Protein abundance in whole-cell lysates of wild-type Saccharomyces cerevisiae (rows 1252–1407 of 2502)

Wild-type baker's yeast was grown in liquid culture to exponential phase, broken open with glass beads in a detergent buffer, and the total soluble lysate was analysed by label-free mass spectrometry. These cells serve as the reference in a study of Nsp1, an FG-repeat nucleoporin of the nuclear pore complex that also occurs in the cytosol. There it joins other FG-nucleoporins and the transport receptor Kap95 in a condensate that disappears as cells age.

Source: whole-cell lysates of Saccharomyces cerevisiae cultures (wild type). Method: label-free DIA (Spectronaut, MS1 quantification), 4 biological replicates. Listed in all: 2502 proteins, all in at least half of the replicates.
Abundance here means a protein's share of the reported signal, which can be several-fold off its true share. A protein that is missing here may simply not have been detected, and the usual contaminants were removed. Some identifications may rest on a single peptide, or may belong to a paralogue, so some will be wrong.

{"rank": 1252, "symbol": "MTR10", "protein_name": "mRNA transport regulator MTR10", "amount (ppm)": 71, "found_in": "4/4"}
{"rank": 1253, "symbol": "HEL2", "protein_name": "E3 ubiquitin-protein ligase HEL2", "amount (ppm)": 70, "found_in": "4/4"}
{"rank": 1254, "symbol": "EHD3", "protein_name": "Small ribosomal subunit protein mS47", "amount (ppm)": 70, "found_in": "4/4"}
{"rank": 1255, "symbol": "MXR1", "protein_name": "Peptide methionine sulfoxide reductase", "amount (ppm)": 70, "found_in": "4/4"}
{"rank": 1256, "symbol": "RIB3", "protein_name": "3,4-dihydroxy-2-butanone 4-phosphate synthase", "amount (ppm)": 70, "found_in": "4/4"}
{"rank": 1257, "symbol": "SUR7", "protein_name": "Protein SUR7", "amount (ppm)": 70, "found_in": "4/4"}
{"rank": 1258, "symbol": "HYR1", "protein_name": "Glutathione peroxidase-like peroxiredoxin HYR1", "amount (ppm)": 70, "found_in": "4/4"}
{"rank": 1259, "symbol": "YCF1", "protein_name": "Metal resistance protein YCF1", "amount (ppm)": 70, "found_in": "4/4"}
{"rank": 1260, "symbol": "ELO2", "protein_name": "Fatty acid elongase 2", "amount (ppm)": 69, "found_in": "4/4"}
{"rank": 1261, "symbol": "TRM82", "protein_name": "tRNA (guanine-N(7)-)-methyltransferase non-catalytic subunit TRM82", "amount (ppm)": 69, "found_in": "4/4"}
{"rank": 1262, "symbol": "YLR257W", "protein_name": "Uncharacterized protein YLR257W", "amount (ppm)": 69, "found_in": "4/4"}
{"rank": 1263, "symbol": "PAN6", "protein_name": "Pantoate--beta-alanine ligase", "amount (ppm)": 69, "found_in": "4/4"}
{"rank": 1264, "symbol": "ISD11", "protein_name": "Protein ISD11", "amount (ppm)": 69, "found_in": "4/4"}
{"rank": 1265, "symbol": "RTS1", "protein_name": "Serine/threonine-protein phosphatase 2A 56 kDa regulatory subunit delta isoform", "amount (ppm)": 69, "found_in": "4/4"}
{"rank": 1266, "symbol": "YGR017W", "protein_name": "Uncharacterized protein YGR017W", "amount (ppm)": 69, "found_in": "4/4"}
{"rank": 1267, "symbol": "AIM7", "protein_name": "Protein AIM7", "amount (ppm)": 69, "found_in": "4/4"}
{"rank": 1268, "symbol": "YGR210C", "protein_name": "Uncharacterized GTP-binding protein YGR210C", "amount (ppm)": 69, "found_in": "4/4"}
{"rank": 1269, "symbol": "YCR090C", "protein_name": "UPF0587 protein YCR090C", "amount (ppm)": 69, "found_in": "4/4"}
{"rank": 1270, "symbol": "TUM1", "protein_name": "Thiosulfate sulfurtransferase TUM1", "amount (ppm)": 69, "found_in": "4/4"}
{"rank": 1271, "symbol": "CAF16", "protein_name": "CCR4-associated factor 16", "amount (ppm)": 69, "found_in": "4/4"}
{"rank": 1272, "symbol": "ERG28", "protein_name": "Ergosterol biosynthetic protein 28", "amount (ppm)": 69, "found_in": "4/4"}
{"rank": 1273, "symbol": "ATG8", "protein_name": "Autophagy-related protein 8", "amount (ppm)": 68, "found_in": "4/4"}
{"rank": 1274, "symbol": "CIR2", "protein_name": "Probable electron transfer flavoprotein-ubiquinone oxidoreductase, mitochondrial", "amount (ppm)": 68, "found_in": "4/4"}
{"rank": 1275, "symbol": "TPM1", "protein_name": "Tropomyosin-1", "amount (ppm)": 68, "found_in": "4/4"}
{"rank": 1276, "symbol": "MRPL1", "protein_name": "Large ribosomal subunit protein uL1m", "amount (ppm)": 68, "found_in": "2/4"}
{"rank": 1277, "symbol": "CPA1", "protein_name": "Carbamoyl phosphate synthase arginine-specific small chain", "amount (ppm)": 68, "found_in": "4/4"}
{"rank": 1278, "symbol": "PAF1", "protein_name": "RNA polymerase II-associated protein 1", "amount (ppm)": 68, "found_in": "4/4"}
{"rank": 1279, "symbol": "CAT2", "protein_name": "Carnitine O-acetyltransferase, mitochondrial", "amount (ppm)": 68, "found_in": "3/4"}
{"rank": 1280, "symbol": "PPX1", "protein_name": "Polyphosphatase", "amount (ppm)": 68, "found_in": "4/4"}
{"rank": 1281, "symbol": "COY1", "protein_name": "Protein CASP", "amount (ppm)": 68, "found_in": "4/4"}
{"rank": 1282, "symbol": "SRP21", "protein_name": "Signal recognition particle subunit SRP21", "amount (ppm)": 68, "found_in": "4/4"}
{"rank": 1283, "symbol": "ANP1", "protein_name": "Mannan polymerase II complex ANP1 subunit", "amount (ppm)": 68, "found_in": "4/4"}
{"rank": 1284, "symbol": "FET5", "protein_name": "Iron transport multicopper oxidase FET5", "amount (ppm)": 68, "found_in": "4/4"}
{"rank": 1285, "symbol": "NHP6B", "protein_name": "Non-histone chromosomal protein 6B", "amount (ppm)": 68, "found_in": "4/4"}
{"rank": 1286, "symbol": "SKI3", "protein_name": "Superkiller protein 3", "amount (ppm)": 68, "found_in": "4/4"}
{"rank": 1287, "symbol": "RKM1", "protein_name": "Ribosomal lysine N-methyltransferase 1", "amount (ppm)": 68, "found_in": "4/4"}
{"rank": 1288, "symbol": "RNQ1", "protein_name": "[PIN+] prion protein RNQ1", "amount (ppm)": 68, "found_in": "4/4"}
{"rank": 1289, "symbol": "RAT1", "protein_name": "5'-3' exoribonuclease 2", "amount (ppm)": 67, "found_in": "4/4"}
{"rank": 1290, "symbol": "SOD2", "protein_name": "Superoxide dismutase [Mn], mitochondrial", "amount (ppm)": 67, "found_in": "4/4"}
{"rank": 1291, "symbol": "PSG1", "protein_name": "PMA1 stabilization in the Golgi protein 1", "amount (ppm)": 67, "found_in": "4/4"}
{"rank": 1292, "symbol": "GAS3", "protein_name": "Probable 1,3-beta-glucanosyltransferase GAS3", "amount (ppm)": 67, "found_in": "4/4"}
{"rank": 1293, "symbol": "CWP1", "protein_name": "Cell wall protein CWP1", "amount (ppm)": 67, "found_in": "4/4"}
{"rank": 1294, "symbol": "DRE2", "protein_name": "Fe-S cluster assembly protein DRE2", "amount (ppm)": 67, "found_in": "4/4"}
{"rank": 1295, "symbol": "TPO3", "protein_name": "Polyamine transporter 3", "amount (ppm)": 66, "found_in": "4/4"}
{"rank": 1296, "symbol": "UTP13", "protein_name": "U3 small nucleolar RNA-associated protein 13", "amount (ppm)": 66, "found_in": "4/4"}
{"rank": 1297, "symbol": "ESC1", "protein_name": "Silent chromatin protein ESC1", "amount (ppm)": 66, "found_in": "4/4"}
{"rank": 1298, "symbol": "RNT1", "protein_name": "Ribonuclease 3", "amount (ppm)": 66, "found_in": "4/4"}
{"rank": 1299, "symbol": "CYB5", "protein_name": "Cytochrome b5", "amount (ppm)": 66, "found_in": "4/4"}
{"rank": 1300, "symbol": "RFC3", "protein_name": "Replication factor C subunit 3", "amount (ppm)": 66, "found_in": "4/4"}
{"rank": 1301, "symbol": "ABD1", "protein_name": "mRNA cap guanine-N(7) methyltransferase", "amount (ppm)": 66, "found_in": "4/4"}
{"rank": 1302, "symbol": "RIX1", "protein_name": "Pre-rRNA-processing protein RIX1", "amount (ppm)": 65, "found_in": "4/4"}
{"rank": 1303, "symbol": "IRC22", "protein_name": "Increased recombination centers protein 22", "amount (ppm)": 65, "found_in": "4/4"}
{"rank": 1304, "symbol": "MGE1", "protein_name": "GrpE protein homolog, mitochondrial", "amount (ppm)": 65, "found_in": "4/4"}
{"rank": 1305, "symbol": "SEC66", "protein_name": "Translocation protein SEC66", "amount (ppm)": 65, "found_in": "4/4"}
{"rank": 1306, "symbol": "FMP52", "protein_name": "Protein FMP52, mitochondrial", "amount (ppm)": 65, "found_in": "4/4"}
{"rank": 1307, "symbol": "RPC34", "protein_name": "DNA-directed RNA polymerase III subunit RPC6", "amount (ppm)": 65, "found_in": "4/4"}
{"rank": 1308, "symbol": "YTA12", "protein_name": "Mitochondrial inner membrane m-AAA protease component YTA12", "amount (ppm)": 65, "found_in": "4/4"}
{"rank": 1309, "symbol": "PAN5", "protein_name": "2-dehydropantoate 2-reductase", "amount (ppm)": 65, "found_in": "4/4"}
{"rank": 1310, "symbol": "YGR130C", "protein_name": "Uncharacterized protein YGR130C", "amount (ppm)": 65, "found_in": "4/4"}
{"rank": 1311, "symbol": "MAS1", "protein_name": "Mitochondrial-processing peptidase subunit beta", "amount (ppm)": 65, "found_in": "4/4"}
{"rank": 1312, "symbol": "DLD1", "protein_name": "D-lactate dehydrogenase [cytochrome] 1, mitochondrial", "amount (ppm)": 65, "found_in": "4/4"}
{"rank": 1313, "symbol": "SWI3", "protein_name": "SWI/SNF complex subunit SWI3", "amount (ppm)": 65, "found_in": "4/4"}
{"rank": 1314, "symbol": "GDE1", "protein_name": "Glycerophosphocholine phosphodiesterase GDE1", "amount (ppm)": 64, "found_in": "4/4"}
{"rank": 1315, "symbol": "URA8", "protein_name": "CTP synthase 2", "amount (ppm)": 64, "found_in": "4/4"}
{"rank": 1316, "symbol": "SDS23", "protein_name": "Protein SDS23", "amount (ppm)": 64, "found_in": "4/4"}
{"rank": 1317, "symbol": "URA6", "protein_name": "Uridylate kinase", "amount (ppm)": 64, "found_in": "4/4"}
{"rank": 1318, "symbol": "UGA1", "protein_name": "4-aminobutyrate aminotransferase", "amount (ppm)": 64, "found_in": "4/4"}
{"rank": 1319, "symbol": "GDH2", "protein_name": "NAD-specific glutamate dehydrogenase", "amount (ppm)": 64, "found_in": "4/4"}
{"rank": 1320, "symbol": "NUM1", "protein_name": "Nuclear migration protein NUM1", "amount (ppm)": 64, "found_in": "4/4"}
{"rank": 1321, "symbol": "RBA50", "protein_name": "RNA polymerase II-associated protein RBA50", "amount (ppm)": 63, "found_in": "4/4"}
{"rank": 1322, "symbol": "SEC72", "protein_name": "Translocation protein SEC72", "amount (ppm)": 63, "found_in": "4/4"}
{"rank": 1323, "symbol": "MCR1", "protein_name": "NADH-cytochrome b5 reductase 2", "amount (ppm)": 63, "found_in": "4/4"}
{"rank": 1324, "symbol": "CAC2", "protein_name": "Chromatin assembly factor 1 subunit B", "amount (ppm)": 63, "found_in": "4/4"}
{"rank": 1325, "symbol": "KTR4", "protein_name": "Probable mannosyltransferase KTR4", "amount (ppm)": 63, "found_in": "4/4"}
{"rank": 1326, "symbol": "MET5", "protein_name": "Sulfite reductase [NADPH] subunit beta", "amount (ppm)": 63, "found_in": "4/4"}
{"rank": 1327, "symbol": "IRC24", "protein_name": "Benzil reductase ((S)-benzoin forming) IRC24", "amount (ppm)": 63, "found_in": "4/4"}
{"rank": 1328, "symbol": "COT1", "protein_name": "Vacuolar zinc transporter COT1", "amount (ppm)": 63, "found_in": "4/4"}
{"rank": 1329, "symbol": "BCP1", "protein_name": "Protein BCP1", "amount (ppm)": 63, "found_in": "4/4"}
{"rank": 1330, "symbol": "ERV25", "protein_name": "Endoplasmic reticulum vesicle protein 25", "amount (ppm)": 63, "found_in": "4/4"}
{"rank": 1331, "symbol": "MET14", "protein_name": "Adenylyl-sulfate kinase", "amount (ppm)": 63, "found_in": "4/4"}
{"rank": 1332, "symbol": "PBP1", "protein_name": "PAB1-binding protein 1", "amount (ppm)": 63, "found_in": "4/4"}
{"rank": 1333, "symbol": "CDC34", "protein_name": "Ubiquitin-conjugating enzyme E2-34 kDa", "amount (ppm)": 63, "found_in": "4/4"}
{"rank": 1334, "symbol": "PPH22", "protein_name": "Serine/threonine-protein phosphatase PP2A-2 catalytic subunit", "amount (ppm)": 62, "found_in": "4/4"}
{"rank": 1335, "symbol": "ERV41", "protein_name": "ER-derived vesicles protein ERV41", "amount (ppm)": 62, "found_in": "4/4"}
{"rank": 1336, "symbol": "NET1", "protein_name": "Nucleolar protein NET1", "amount (ppm)": 62, "found_in": "4/4"}
{"rank": 1337, "symbol": "OST3", "protein_name": "Dolichyl-diphosphooligosaccharide--protein glycosyltransferase subunit 3", "amount (ppm)": 62, "found_in": "4/4"}
{"rank": 1338, "symbol": "YKL100C", "protein_name": "Probable intramembrane protease YKL100C", "amount (ppm)": 62, "found_in": "4/4"}
{"rank": 1339, "symbol": "ERV46", "protein_name": "ER-derived vesicles protein ERV46", "amount (ppm)": 62, "found_in": "4/4"}
{"rank": 1340, "symbol": "MRN1", "protein_name": "RNA-binding protein MRN1", "amount (ppm)": 62, "found_in": "4/4"}
{"rank": 1341, "symbol": "DBP3", "protein_name": "ATP-dependent RNA helicase DBP3", "amount (ppm)": 62, "found_in": "4/4"}
{"rank": 1342, "symbol": "RPC10", "protein_name": "DNA-directed RNA polymerases I, II, and III subunit RPABC4", "amount (ppm)": 62, "found_in": "4/4"}
{"rank": 1343, "symbol": "CUE5", "protein_name": "Ubiquitin-binding protein CUE5", "amount (ppm)": 61, "found_in": "4/4"}
{"rank": 1344, "symbol": "FOL2", "protein_name": "GTP cyclohydrolase 1", "amount (ppm)": 61, "found_in": "4/4"}
{"rank": 1345, "symbol": "SCS7", "protein_name": "Ceramide very long chain fatty acid hydroxylase SCS7", "amount (ppm)": 61, "found_in": "4/4"}
{"rank": 1346, "symbol": "SKI2", "protein_name": "Antiviral helicase SKI2", "amount (ppm)": 61, "found_in": "4/4"}
{"rank": 1347, "symbol": "ECM25", "protein_name": "Protein ECM25", "amount (ppm)": 61, "found_in": "4/4"}
{"rank": 1348, "symbol": "ARP7", "protein_name": "Actin-related protein 7", "amount (ppm)": 61, "found_in": "4/4"}
{"rank": 1349, "symbol": "SOF1", "protein_name": "Protein SOF1", "amount (ppm)": 61, "found_in": "4/4"}
{"rank": 1350, "symbol": "DBP6", "protein_name": "ATP-dependent RNA helicase DBP6", "amount (ppm)": 61, "found_in": "4/4"}
{"rank": 1351, "symbol": "ATP17", "protein_name": "ATP synthase subunit f, mitochondrial", "amount (ppm)": 61, "found_in": "4/4"}
{"rank": 1352, "symbol": "COX9", "protein_name": "Cytochrome c oxidase subunit 9, mitochondrial", "amount (ppm)": 61, "found_in": "4/4"}
{"rank": 1353, "symbol": "KEL1", "protein_name": "Kelch repeat-containing protein 1", "amount (ppm)": 61, "found_in": "4/4"}
{"rank": 1354, "symbol": "TRL1", "protein_name": "tRNA ligase", "amount (ppm)": 61, "found_in": "4/4"}
{"rank": 1355, "symbol": "YBR053C", "protein_name": "Uncharacterized protein YBR053C", "amount (ppm)": 60, "found_in": "4/4"}
{"rank": 1356, "symbol": "THO1", "protein_name": "Protein THO1", "amount (ppm)": 60, "found_in": "4/4"}
{"rank": 1357, "symbol": "TFG1", "protein_name": "Transcription initiation factor IIF subunit alpha", "amount (ppm)": 60, "found_in": "4/4"}
{"rank": 1358, "symbol": "MAP2", "protein_name": "Methionine aminopeptidase 2", "amount (ppm)": 60, "found_in": "4/4"}
{"rank": 1359, "symbol": "PRS4", "protein_name": "Ribose-phosphate pyrophosphokinase 4", "amount (ppm)": 60, "found_in": "4/4"}
{"rank": 1360, "symbol": "MPD1", "protein_name": "Protein disulfide-isomerase MPD1", "amount (ppm)": 60, "found_in": "4/4"}
{"rank": 1361, "symbol": "RTT10", "protein_name": "tRNA (34-2'-O)-methyltransferase regulator RTT10", "amount (ppm)": 60, "found_in": "4/4"}
{"rank": 1362, "symbol": "PWP2", "protein_name": "Periodic tryptophan protein 2", "amount (ppm)": 60, "found_in": "4/4"}
{"rank": 1363, "symbol": "TOM22", "protein_name": "Mitochondrial import receptor subunit TOM22", "amount (ppm)": 60, "found_in": "4/4"}
{"rank": 1364, "symbol": "PGC1", "protein_name": "Phosphatidylglycerol phospholipase C", "amount (ppm)": 60, "found_in": "4/4"}
{"rank": 1365, "symbol": "CDC42", "protein_name": "Cell division control protein 42", "amount (ppm)": 60, "found_in": "4/4"}
{"rank": 1366, "symbol": "SEC62", "protein_name": "Translocation protein SEC62", "amount (ppm)": 60, "found_in": "4/4"}
{"rank": 1367, "symbol": "NSG1", "protein_name": "Protein NSG1", "amount (ppm)": 59, "found_in": "4/4"}
{"rank": 1368, "symbol": "UBA4", "protein_name": "Adenylyltransferase and sulfurtransferase UBA4", "amount (ppm)": 59, "found_in": "4/4"}
{"rank": 1369, "symbol": "ERG8", "protein_name": "Phosphomevalonate kinase", "amount (ppm)": 59, "found_in": "4/4"}
{"rank": 1370, "symbol": "TAO3", "protein_name": "Cell morphogenesis protein PAG1", "amount (ppm)": 59, "found_in": "4/4"}
{"rank": 1371, "symbol": "RRP1", "protein_name": "Ribosomal RNA-processing protein 1", "amount (ppm)": 59, "found_in": "4/4"}
{"rank": 1372, "symbol": "YET3", "protein_name": "Endoplasmic reticulum transmembrane protein 3", "amount (ppm)": 59, "found_in": "4/4"}
{"rank": 1373, "symbol": "SCH9", "protein_name": "Serine/threonine-protein kinase SCH9", "amount (ppm)": 59, "found_in": "4/4"}
{"rank": 1374, "symbol": "CSS1", "protein_name": "Secreted protein CSS1", "amount (ppm)": 59, "found_in": "4/4"}
{"rank": 1375, "symbol": "AOS1", "protein_name": "DNA damage tolerance protein RHC31", "amount (ppm)": 59, "found_in": "4/4"}
{"rank": 1376, "symbol": "RCL1", "protein_name": "rRNA processing protein RCL1", "amount (ppm)": 59, "found_in": "4/4"}
{"rank": 1377, "symbol": "ARG5,6", "protein_name": "Protein ARG5,6, mitochondrial", "amount (ppm)": 59, "found_in": "4/4"}
{"rank": 1378, "symbol": "MCM1", "protein_name": "Pheromone receptor transcription factor", "amount (ppm)": 59, "found_in": "4/4"}
{"rank": 1379, "symbol": "GUT2", "protein_name": "Glycerol-3-phosphate dehydrogenase, mitochondrial", "amount (ppm)": 59, "found_in": "4/4"}
{"rank": 1380, "symbol": "MET22", "protein_name": "3'(2'),5'-bisphosphate nucleotidase", "amount (ppm)": 59, "found_in": "4/4"}
{"rank": 1381, "symbol": "RAS1", "protein_name": "Ras-like protein 1", "amount (ppm)": 58, "found_in": "4/4"}
{"rank": 1382, "symbol": "VBA4", "protein_name": "Vacuolar basic amino acid transporter 4", "amount (ppm)": 58, "found_in": "4/4"}
{"rank": 1383, "symbol": "UTP15", "protein_name": "U3 small nucleolar RNA-associated protein 15", "amount (ppm)": 58, "found_in": "4/4"}
{"rank": 1384, "symbol": "YNL134C", "protein_name": "Uncharacterized protein YNL134C", "amount (ppm)": 58, "found_in": "4/4"}
{"rank": 1385, "symbol": "ARO7", "protein_name": "Chorismate mutase", "amount (ppm)": 58, "found_in": "4/4"}
{"rank": 1386, "symbol": "GSH1", "protein_name": "Glutamate--cysteine ligase", "amount (ppm)": 58, "found_in": "4/4"}
{"rank": 1387, "symbol": "GTT1", "protein_name": "Glutathione S-transferase 1", "amount (ppm)": 58, "found_in": "4/4"}
{"rank": 1388, "symbol": "CDC55", "protein_name": "Protein phosphatase PP2A regulatory subunit B", "amount (ppm)": 58, "found_in": "4/4"}
{"rank": 1389, "symbol": "MAS2", "protein_name": "Mitochondrial-processing peptidase subunit alpha", "amount (ppm)": 58, "found_in": "4/4"}
{"rank": 1390, "symbol": "SER3", "protein_name": "D-3-phosphoglycerate dehydrogenase 1", "amount (ppm)": 58, "found_in": "4/4"}
{"rank": 1391, "symbol": "LCB4", "protein_name": "Sphingoid long chain base kinase 4", "amount (ppm)": 58, "found_in": "4/4"}
{"rank": 1392, "symbol": "DIC1", "protein_name": "Mitochondrial dicarboxylate transporter", "amount (ppm)": 58, "found_in": "4/4"}
{"rank": 1393, "symbol": "YIP1", "protein_name": "Protein transport protein YIP1", "amount (ppm)": 58, "found_in": "4/4"}
{"rank": 1394, "symbol": "COQ6", "protein_name": "Ubiquinone biosynthesis monooxygenase COQ6, mitochondrial", "amount (ppm)": 58, "found_in": "4/4"}
{"rank": 1395, "symbol": "ENT3", "protein_name": "Epsin-3", "amount (ppm)": 58, "found_in": "4/4"}
{"rank": 1396, "symbol": "MET7", "protein_name": "Folylpolyglutamate synthase", "amount (ppm)": 58, "found_in": "4/4"}
{"rank": 1397, "symbol": "PTC4", "protein_name": "Protein phosphatase 2C homolog 4", "amount (ppm)": 58, "found_in": "4/4"}
{"rank": 1398, "symbol": "APM1", "protein_name": "AP-1 complex subunit mu-1-I", "amount (ppm)": 58, "found_in": "4/4"}
{"rank": 1399, "symbol": "RIO1", "protein_name": "Serine/threonine-protein kinase RIO1", "amount (ppm)": 58, "found_in": "4/4"}
{"rank": 1400, "symbol": "CHO1", "protein_name": "CDP-diacylglycerol--serine O-phosphatidyltransferase", "amount (ppm)": 57, "found_in": "4/4"}
{"rank": 1401, "symbol": "MSC1", "protein_name": "Meiotic sister chromatid recombination protein 1", "amount (ppm)": 57, "found_in": "4/4"}
{"rank": 1402, "symbol": "GIN4", "protein_name": "Serine/threonine-protein kinase GIN4", "amount (ppm)": 57, "found_in": "4/4"}
{"rank": 1403, "symbol": "HEM3", "protein_name": "Porphobilinogen deaminase", "amount (ppm)": 57, "found_in": "4/4"}
{"rank": 1404, "symbol": "UFD4", "protein_name": "Ubiquitin fusion degradation protein 4", "amount (ppm)": 57, "found_in": "4/4"}
{"rank": 1405, "symbol": "STV1", "protein_name": "V-type proton ATPase subunit a, Golgi isoform", "amount (ppm)": 57, "found_in": "4/4"}
{"rank": 1406, "symbol": "DOP1", "protein_name": "Protein DOP1", "amount (ppm)": 57, "found_in": "4/4"}
{"rank": 1407, "symbol": "RHO5", "protein_name": "GTP-binding protein RHO5", "amount (ppm)": 57, "found_in": "4/4"}